## CELE_F49D11.10 (WD_REPEATS_REGION domain-containing protein), Caenorhabditis elegans

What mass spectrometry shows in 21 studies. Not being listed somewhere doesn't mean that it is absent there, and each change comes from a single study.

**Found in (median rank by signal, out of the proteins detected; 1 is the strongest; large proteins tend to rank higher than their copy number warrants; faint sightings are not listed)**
- gonad [#570 of 2500 (1 study)]
- young adult [#1100 of 4900 (3 studies, 600 to 1200)]
- whole animal [#1600 of 5000 (3 studies, 1400 to 1700)]
- whole body [#1800 of 5100 (4 studies, 1800 to 2400)]
- larva [#1600 of 3300 (1 study)]
- adult worm [#1300 of 2100 (1 study)]
- whole organism [#2000 of 4100 (6 studies, 1800 to 2500)]

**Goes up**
- L3 larvae (exiting dauer) vs dauer larvae, in whole daf-2(e1370) mutant Caenorhabditis elegans larvae: 37× (n=3)
- added Sip1 vs no added chaperone, in insoluble fraction of lysate from non-synchronized hsp-17 deletion Caenorhabditis elegans heated at 37 °C: 2.4× (n=4)
- ncl-1 RNAi vs control RNAi at adult day 2, in whole adult Caenorhabditis elegans worms fed E. coli HT115: 2× (n=5)
- ncl-1 RNAi vs control RNAi at adult day 6, in whole adult Caenorhabditis elegans worms fed E. coli HT115: 2.6× (n=5)
- ncl-1 RNAi vs control RNAi at adult day 12, in whole adult Caenorhabditis elegans worms fed E. coli HT115: 2.8× (n=5)

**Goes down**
- day 6 vs day 0, wild type, in insoluble protein aggregates from Caenorhabditis elegans: 1.5× (n=3)
- added Hsp17 vs no added chaperone, in soluble fraction of lysate from non-synchronized hsp-17 deletion Caenorhabditis elegans heated at 37 °C: 2.1× (n=4)
- added Sip1 vs no added chaperone, in soluble fraction of lysate from non-synchronized hsp-17 deletion Caenorhabditis elegans heated at 37 °C: 3.2× (n=4)
- day 5 vs day 1 of adulthood, wild type, in whole adult C. elegans worms: 2× (n=4)
- day 15 vs day 1 of adulthood, wild type, in whole adult C. elegans worms: 1.9× (n=4)
- adult day 12 vs adult day 2, both control RNAi, in whole adult Caenorhabditis elegans worms fed E. coli HT115: 2× (n=5)

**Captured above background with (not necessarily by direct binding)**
- UV-crosslinked vs non-crosslinked oligo(dT) capture, vhl-1(ok161) mutant, in oligo(dT) pull-downs from young adult vhl-1(ok161) mutant Caenorhabditis elegans worms: quantified only in vhl-1 crosslinked (n=2)

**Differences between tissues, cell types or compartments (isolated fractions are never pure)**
- gonad vs intestine, single-worm tissue, in Caenorhabditis elegans: quantified only in gonad, 1 worm (n=6)
- gonad vs intestine, tissue pooled from five worms, in Caenorhabditis elegans: 5.5× higher (n=4)